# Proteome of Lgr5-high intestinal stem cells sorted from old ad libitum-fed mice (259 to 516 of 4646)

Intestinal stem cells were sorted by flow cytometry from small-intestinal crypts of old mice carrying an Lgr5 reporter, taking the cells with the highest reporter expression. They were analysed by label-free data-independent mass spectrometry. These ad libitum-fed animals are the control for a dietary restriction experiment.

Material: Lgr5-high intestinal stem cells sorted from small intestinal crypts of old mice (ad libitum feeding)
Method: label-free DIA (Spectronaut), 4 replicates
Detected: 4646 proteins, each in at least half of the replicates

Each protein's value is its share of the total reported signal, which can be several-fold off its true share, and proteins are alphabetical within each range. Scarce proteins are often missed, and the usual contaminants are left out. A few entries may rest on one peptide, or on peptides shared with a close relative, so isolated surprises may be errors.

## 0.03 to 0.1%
Acaa2 3-ketoacyl-CoA thiolase, mitochondrial [Q8BWT1]
Acat1 Acetyl-CoA acetyltransferase, mitochondrial [Q8QZT1]
Actr2 Actin-related protein 2 [P61161]
Actr3 Actin-related protein 3 [Q99JY9]
Adh5 Alcohol dehydrogenase class-3 [P28474]
Afg2a ATPase family gene 2 protein homolog A [Q3UMC0]
Aifm1 Apoptosis-inducing factor 1, mitochondrial [Q9Z0X1]
Akr1b1 Aldo-keto reductase family 1 member B1 [P45376]
Akr1c13 Aldo-keto reductase family 1 member C13 [Q8VC28]
Akr7a2 Aflatoxin B1 aldehyde reductase member 2 [Q8CG76]
Aldh18a1 Delta-1-pyrroline-5-carboxylate synthase [Q9Z110]
Aldh9a1 4-trimethylaminobutyraldehyde dehydrogenase [Q9JLJ2]
Anp32b Acidic leucine-rich nuclear phosphoprotein 32 family member B [Q9EST5]
Anxa11 Annexin A11 [P97384]
Apex1 DNA repair nuclease/redox regulator APEX1 [P28352]
Arf4 ADP-ribosylation factor 4 [P61750]
Arf5 ADP-ribosylation factor 5 [P84084]
Arhgdia Rho GDP-dissociation inhibitor 1 [Q99PT1]
Arpc3 Actin-related protein 2/3 complex subunit 3 [Q9JM76]
Atp5f1e ATP synthase F(1) complex subunit epsilon, mitochondrial [P56382]
Atp5mk ATP synthase F(0) complex subunit k, mitochondrial [Q78IK2]
Atp5pb ATP synthase peripheral stalk subunit b, mitochondrial [Q9CQQ7]
Atp5pf ATP synthase peripheral stalk subunit F6, mitochondrial [P97450]
Bclaf1 Bcl-2-associated transcription factor 1 [Q8K019]
Bsg Basigin [P18572]
Bzw1 eIF5-mimic protein 2 [Q9CQC6]
C1qbp Complement component 1 Q subcomponent-binding protein, mitochondrial [O35658]
Cand1 Cullin-associated NEDD8-dissociated protein 1 [Q6ZQ38]
Canx Calnexin [P35564]
Capza1 F-actin-capping protein subunit alpha-1 [P47753]
Cbr1 Carbonyl reductase [NADPH] 1 [P48758]
Cct5 T-complex protein 1 subunit epsilon [P80316]
Cct6a T-complex protein 1 subunit zeta [P80317]
Cct7 T-complex protein 1 subunit eta [P80313]
Cdh17 Cadherin-17 [Q9R100]
Cenpv Centromere protein V [Q9CXS4]
Ces2c Acylcarnitine hydrolase [Q91WG0]
Ckmt1 Creatine kinase U-type, mitochondrial [P30275]
Cldn7 Claudin-7 [Q9Z261]
Clic1 Chloride intracellular channel protein 1 [Q9Z1Q5]
Clip1 CAP-Gly domain-containing linker protein 1 [Q922J3]
Cmpk1 UMP-CMP kinase [Q9DBP5]
Cotl1 Coactosin-like protein [Q9CQI6]
Cox6b1 Cytochrome c oxidase subunit 6B1 [P56391]
Cox7a2 Cytochrome c oxidase subunit 7A2, mitochondrial [P48771]
Cox7c Cytochrome c oxidase subunit 7C, mitochondrial [P17665]
Crip1 Cysteine-rich protein 1 [P63254]
Ctnna1 Catenin alpha-1 [P26231]
Ctnnb1 Catenin beta-1 [Q02248]
Ctnnd1 Catenin delta-1 [P30999]
Cyb5b Cytochrome b5 type B [Q9CQX2]
Cyb5r3 NADH-cytochrome b5 reductase 3 [Q9DCN2]
Cycs Cytochrome c, somatic [P62897]
Cyfip1 Cytoplasmic FMR1-interacting protein 1 [Q7TMB8]
Dad1 Dolichyl-diphosphooligosaccharide--protein glycosyltransferase subunit DAD1 [P61804]
Ddx21 Nucleolar RNA helicase 2 [Q9JIK5]
Ddx3x ATP-dependent RNA helicase DDX3X [Q62167]
Decr1 2,4-dienoyl-CoA reductase [(3E)-enoyl-CoA-producing], mitochondrial [Q9CQ62]
Defa3/Defa8 Alpha-defensin 3 [P28310]
Dhrs4 Dehydrogenase/reductase SDR family member 4 [Q99LB2]
Dhx9 ATP-dependent RNA helicase A [O70133]
Dld Dihydrolipoyl dehydrogenase, mitochondrial [O08749]
Eef1b Elongation factor 1-beta [O70251]
Eef1d Elongation factor 1-delta [P57776]
Eif2s1 Eukaryotic translation initiation factor 2 subunit 1 [Q6ZWX6]
Eif3a Eukaryotic translation initiation factor 3 subunit A [P23116]
Eif3c Eukaryotic translation initiation factor 3 subunit C [Q8R1B4]
Eif4a3 Eukaryotic initiation factor 4A-III [Q91VC3]
Eif4h Eukaryotic translation initiation factor 4H [Q9WUK2]
Eif5a Eukaryotic translation initiation factor 5A-1 [P63242]
Elavl1 ELAV-like protein 1 [P70372]
Ermp1 Endoplasmic reticulum metallopeptidase 1 [Q3UVK0]
Etfa Electron transfer flavoprotein subunit alpha, mitochondrial [Q99LC5]
Evpl Envoplakin [Q9D952]
Ewsr1 RNA-binding protein EWS [Q61545]
Ezr Ezrin [P26040]
Fabp2 Fatty acid-binding protein, intestinal [P55050]
Fbl rRNA 2'-O-methyltransferase fibrillarin [P35550]
Fbp2 Fructose-1,6-bisphosphatase isozyme 2 [P70695]
Fh Fumarate hydratase, mitochondrial [P97807]
Fkbp2 Peptidyl-prolyl cis-trans isomerase FKBP2 [P45878]
Fth1 Ferritin heavy chain [P09528]
G3bp1 Ras GTPase-activating protein-binding protein 1 [P97855]
Ganab Neutral alpha-glucosidase AB [Q8BHN3]
Glo1 Lactoylglutathione lyase [Q9CPU0]
Glrx Glutaredoxin-1 [Q9QUH0]
Glud1 Glutamate dehydrogenase 1, mitochondrial [P26443]
Gnai2 Guanine nucleotide-binding protein G(i) subunit alpha-2 [P08752]
Gnb2 Guanine nucleotide-binding protein G(I)/G(S)/G(T) subunit beta-2 [P62880]
Got2 Aspartate aminotransferase, mitochondrial [P05202]
Gpd1 Glycerol-3-phosphate dehydrogenase [NAD(+)], cytoplasmic [P13707]
Gpd1l Glycerol-3-phosphate dehydrogenase 1-like protein [Q3ULJ0]
Gstm2 Glutathione S-transferase Mu 2 [P15626]
Hadha Trifunctional enzyme subunit alpha, mitochondrial [Q8BMS1]
Hbb-b1 Hemoglobin subunit beta-1 [P02088]
Hdgf Hepatoma-derived growth factor [P51859]
Hint1 Adenosine 5'-monophosphoramidase HINT1 [P70349]
Hmgb1 High mobility group protein B1 [P63158]
Hmgb3 High mobility group protein B3 [O54879]
Hnrnpf Heterogeneous nuclear ribonucleoprotein F [Q9Z2X1]
Hnrnpl Heterogeneous nuclear ribonucleoprotein L [Q8R081]
Hnrnpul2 Heterogeneous nuclear ribonucleoprotein U-like protein 2 [Q00PI9]
Hsd17b10 3-hydroxyacyl-CoA dehydrogenase type-2 [O08756]
Hspa4 Heat shock 70 kDa protein 4 [Q61316]
Hsph1 Heat shock protein 105 kDa [Q61699]
Idh1 Isocitrate dehydrogenase [NADP] cytoplasmic [O88844]
Idh2 Isocitrate dehydrogenase [NADP], mitochondrial [P54071]
Impdh2 Inosine-5'-monophosphate dehydrogenase 2 [P24547]
Kctd12 BTB/POZ domain-containing protein KCTD12 [Q6WVG3]
Khsrp Far upstream element-binding protein 2 [Q3U0V1]
Lasp1 LIM and SH3 domain protein 1 [Q61792]
Lrpprc Leucine-rich PPR motif-containing protein, mitochondrial [Q6PB66]
Lrrfip2 Leucine-rich repeat flightless-interacting protein 2 [Q91WK0]
Lta4h Leukotriene A-4 hydrolase [P24527]
Maoa Amine oxidase [flavin-containing] A [Q64133]
Mapk3 Mitogen-activated protein kinase 3 [Q63844]
Marcks Myristoylated alanine-rich C-kinase substrate [P26645]
Mcm3 DNA replication licensing factor MCM3 [P25206]
Me2 NAD-dependent malic enzyme, mitochondrial [Q99KE1]
Mgst3 Glutathione S-transferase 3, mitochondrial [Q9CPU4]
Mif Macrophage migration inhibitory factor [P34884]
Mlec Malectin [Q6ZQI3]
Mon2 Protein MON2 homolog [Q80TL7]
Mptx1 Mucosal pentraxin [Q8R1M8]
Mtch2 Mitochondrial carrier homolog 2 [Q791V5]
Mthfd1 C-1-tetrahydrofolate synthase, cytoplasmic [Q922D8]
Mttp Microsomal triglyceride transfer protein large subunit [O08601]
Myl12b Myosin regulatory light chain 12B [Q3THE2]
Myo1a Unconventional myosin-Ia [O88329]
Naca Nascent polypeptide-associated complex subunit alpha, muscle-specific form [P70670]
Ndufa10 NADH dehydrogenase [ubiquinone] 1 alpha subcomplex subunit 10, mitochondrial [Q99LC3]
Ndufa13 NADH dehydrogenase [ubiquinone] 1 alpha subcomplex subunit 13 [Q9ERS2]
Ndufb5 NADH dehydrogenase [ubiquinone] 1 beta subcomplex subunit 5, mitochondrial [Q9CQH3]
Ndufc2 NADH dehydrogenase [ubiquinone] 1 subunit C2 [Q9CQ54]
Ndufs1 NADH-ubiquinone oxidoreductase 75 kDa subunit, mitochondrial [Q91VD9]
Ndufs3 NADH dehydrogenase [ubiquinone] iron-sulfur protein 3, mitochondrial [Q9DCT2]
Nme1 Nucleoside diphosphate kinase A [P15532]
Nono Non-POU domain-containing octamer-binding protein [Q99K48]
Nup85 Nuclear pore complex protein Nup85 [Q8R480]
Ogdh 2-oxoglutarate dehydrogenase complex component E1 [Q60597]
Olfm4 Olfactomedin-4 [Q3UZZ4]
Ostc Oligosaccharyltransferase complex subunit OSTC [Q78XF5]
P01878 Ig alpha chain C region
Paat ATPase PAAT [Q9D2Q3]
Pafah1b3 Platelet-activating factor acetylhydrolase IB subunit alpha1 [Q61205]
Park7 Parkinson disease protein 7 homolog [Q99LX0]
Pdia4 Protein disulfide-isomerase A4 [P08003]
Pdlim1 PDZ and LIM domain protein 1 [O70400]
Pebp1 Phosphatidylethanolamine-binding protein 1 [P70296]
Pgam1 Phosphoglycerate mutase 1 [Q9DBJ1]
Pgd 6-phosphogluconate dehydrogenase, decarboxylating [Q9DCD0]
Pgls 6-phosphogluconolactonase [Q9CQ60]
Pgrmc1 Membrane-associated progesterone receptor component 1 [O55022]
Pih1d1 PIH1 domain-containing protein 1 [Q9CQJ2]
Pklr Pyruvate kinase PKLR [P53657]
Plac8 Placenta-specific gene 8 protein [Q9JI48]
Plcb3 1-phosphatidylinositol 4,5-bisphosphate phosphodiesterase beta-3 [P51432]
Plec Plectin [Q9QXS1]
Plp2 Proteolipid protein 2 [Q9R1Q7]
Pmpcb Mitochondrial-processing peptidase subunit beta [Q9CXT8]
Pnp Purine nucleoside phosphorylase [P23492]
Pold1 DNA polymerase delta catalytic subunit [P52431]
Ppp1ca Serine/threonine-protein phosphatase PP1-alpha catalytic subunit [P62137]
Ppp1r1b Protein phosphatase 1 regulatory subunit 1B [Q60829]
Ppp2ca Serine/threonine-protein phosphatase 2A catalytic subunit alpha isoform [P63330]
Prdm16 Histone-lysine N-methyltransferase PRDM16 [A2A935]
Prdx3 Thioredoxin-dependent peroxide reductase, mitochondrial [P20108]
Prkcsh Glucosidase 2 subunit beta [O08795]
Prmt1 Protein arginine N-methyltransferase 1 [Q9JIF0]
Psma1 Proteasome subunit alpha type-1 [Q9R1P4]
Psma2 Proteasome subunit alpha type-2 [P49722]
Psma3 Proteasome subunit alpha type-3 [O70435]
Psma5 Proteasome subunit alpha type-5 [Q9Z2U1]
Psma6 Proteasome subunit alpha type-6 [Q9QUM9]
Psmb1 Proteasome subunit beta type-1 [O09061]
Ptbp1 Polypyrimidine tract-binding protein 1 [P17225]
Ptges3 Prostaglandin E synthase 3 [Q9R0Q7]
Ptgr1 Prostaglandin reductase 1 [Q91YR9]
Rab1a Ras-related protein Rab-1A [P62821]
Rab2a Ras-related protein Rab-2A [P53994]
Rac1 Ras-related C3 botulinum toxin substrate 1 [P63001]
Raly RNA-binding protein Raly [Q64012]
Ranbp1 Ran-specific GTPase-activating protein [P34022]
Rbbp7 Histone-binding protein RBBP7 [Q60973]
Rbm3 RNA-binding protein 3 [O89086]
Rbmx RNA-binding motif protein, X chromosome [Q9WV02]
Rcc2 Protein RCC2 [Q8BK67]
Rpl10 Large ribosomal subunit protein uL16 [Q6ZWV3]
Rpl17 Large ribosomal subunit protein uL22 [Q9CPR4]
Rpl18a Large ribosomal subunit protein eL20 [P62717]
Rpl19 Large ribosomal subunit protein eL19 [P84099]
Rpl21 Large ribosomal subunit protein eL21 [O09167]
Rpl34 Large ribosomal subunit protein eL34 [Q9D1R9]
Rpl5 Large ribosomal subunit protein uL18 [P47962]
Rplp1 Large ribosomal subunit protein P1 [P47955]
Rpn1 Dolichyl-diphosphooligosaccharide--protein glycosyltransferase subunit 1 [Q91YQ5]
Rpn2 Dolichyl-diphosphooligosaccharide--protein glycosyltransferase subunit 2 [Q9DBG6]
Rps12 Small ribosomal subunit protein eS12 [P63323]
Rps17 Small ribosomal subunit protein eS17 [P63276]
Rps21 Small ribosomal subunit protein eS21 [Q9CQR2]
Rps23 Small ribosomal subunit protein uS12 [P62267]
Rps27 Small ribosomal subunit protein eS27 [Q6ZWU9]
Rps27l Small ribosomal subunit protein eS27-like [Q6ZWY3]
Rps28 Small ribosomal subunit protein eS28 [P62858]
Sarnp SAP domain-containing ribonucleoprotein [Q9D1J3]
Sec61a1 Protein transport protein Sec61 subunit alpha isoform 1 [P61620]
Sec61b Protein transport protein Sec61 subunit beta [Q9CQS8]
Serbp1 SERPINE1 mRNA-binding protein 1 [Q9CY58]
Serpinb1a Leukocyte elastase inhibitor A [Q9D154]
Sf3b3 Splicing factor 3B subunit 3 [Q921M3]
Sfn 14-3-3 protein sigma [O70456]
Shmt1 Serine hydroxymethyltransferase, cytosolic [P50431]
Snrpb/Snrpn Small nuclear ribonucleoprotein-associated protein B [P27048]
Snrpd2 Small nuclear ribonucleoprotein Sm D2 [P62317]
Snrpe Small nuclear ribonucleoprotein E [P62305]
Snu13 NHP2-like protein 1 [Q9D0T1]
Sri Sorcin [Q6P069]
Srsf4 Serine/arginine-rich splicing factor 4 [Q8VE97]
Srsf7 Serine/arginine-rich splicing factor 7 [Q8BL97]
Ssb Lupus La protein homolog [P32067]
Ssr1 Translocon-associated protein subunit alpha [Q9CY50]
St13 Hsc70-interacting protein [Q99L47]
Stip1 Stress-induced-phosphoprotein 1 [Q60864]
Stt3a Dolichyl-diphosphooligosaccharide--protein glycosyltransferase subunit STT3A [P46978]
Suclg2 Succinate--CoA ligase [GDP-forming] subunit beta, mitochondrial [Q9Z2I8]
Sumo2 Small ubiquitin-related modifier 2 [P61957]
Syncrip Heterogeneous nuclear ribonucleoprotein Q [Q7TMK9]
Syne2 Nesprin-2 [Q6ZWQ0]
Tagln2 Transgelin-2 [Q9WVA4]
Tgm2 Protein-glutamine gamma-glutamyltransferase 2 [P21981]
Ticrr Treslin [Q8BQ33]
Tmpo Lamina-associated polypeptide 2, isoforms alpha/zeta [Q61033]
Tmsb10 Thymosin beta-10 [Q6ZWY8]
Tpd52 Tumor protein D52 [Q62393]
Tpm3 Tropomyosin alpha-3 chain [P21107]
Tra2b Transformer-2 protein homolog beta [P62996]
Trap1 Heat shock protein 75 kDa, mitochondrial [Q9CQN1]
Tufm Elongation factor Tu, mitochondrial [Q8BFR5]
Txndc5 Thioredoxin domain-containing protein 5 [Q91W90]
U2af1 Splicing factor U2AF 35 kDa subunit [Q9D883]
U2af2 Splicing factor U2AF 65 kDa subunit [P26369]
Uba1 Ubiquitin-like modifier-activating enzyme 1 [Q02053]
Ube2d3 Ubiquitin-conjugating enzyme E2 D3 [P61079]
Ube2n Ubiquitin-conjugating enzyme E2 N [P61089]
Ugt1a7 UDP-glucuronosyltransferase 1A7 [Q6ZQM8]
Uqcr10 Cytochrome b-c1 complex subunit 9 [Q8R1I1]
Uqcrb Cytochrome b-c1 complex subunit 7 [Q9D855]
Uqcrfs1 Cytochrome b-c1 complex subunit Rieske, mitochondrial [Q9CR68]
Vars1 Valine--tRNA ligase [Q9Z1Q9]
Vcp Transitional endoplasmic reticulum ATPase [Q01853]
Vdac1 Non-selective voltage-gated ion channel VDAC1 [Q60932]
Vdac3 Non-selective voltage-gated ion channel VDAC3 [Q60931]
Wars1 Tryptophan--tRNA ligase, cytoplasmic [P32921]
Wdr1 WD repeat-containing protein 1 [O88342]
Yeats2 YEATS domain-containing protein 2 [Q3TUF7]
Ywhag 14-3-3 protein gamma [P61982]
Ywhaq 14-3-3 protein theta [P68254]
Zg16 Zymogen granule membrane protein 16 [Q8K0C5]